# PP_2478, Isoquinoline 1-oxidoreductase, beta subunit, putative in Pseudomonas putida

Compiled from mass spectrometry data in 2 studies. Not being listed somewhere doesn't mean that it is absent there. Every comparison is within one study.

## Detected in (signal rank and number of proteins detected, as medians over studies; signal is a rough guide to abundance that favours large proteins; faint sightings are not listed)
* cultured cells [no. 2300 of 3700 (1 study)]

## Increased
* Pseudomonas putida KT2440 engineered strain 2595 | 24 h vs 8 h in deepwell plates | 3.9× (n=3)
* Pseudomonas putida KT2440 engineered strain 2595 | 48 h vs 8 h in deepwell plates | 4.2× (n=3)
* Pseudomonas putida KT2440 engineered strain 2595 | 48 h vs 8 h in tubes | quantified only in tube 48 h (n=3)